# TG 18:1_20:1_22:1

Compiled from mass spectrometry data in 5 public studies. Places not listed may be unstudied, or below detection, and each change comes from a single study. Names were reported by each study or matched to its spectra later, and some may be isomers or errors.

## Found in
• liver (Mus musculus)  2 studies
• white adipose tissue (Homo sapiens)  1 study
• adrenal gland (Mus musculus)  1 study
• brown adipose tissue (Mus musculus)  1 study
• kidney (Mus musculus)  1 study
• skeletal muscle (Mus musculus)  1 study
• small intestine (Mus musculus)  1 study
• testis (Mus musculus)  1 study
• ear skin (Mus musculus)  1 study
• heart (Mus musculus)  1 study
• liver tumor (Mus musculus)  1 study

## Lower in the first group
• Spade vs wild type at 10 weeks — ear skin of mice at 10 weeks of age — 11-fold (n=3)
• Fads2 knockout vs wild type — liver of 8-10 week old male C57BL/6J mice — 3.6-fold (n=3)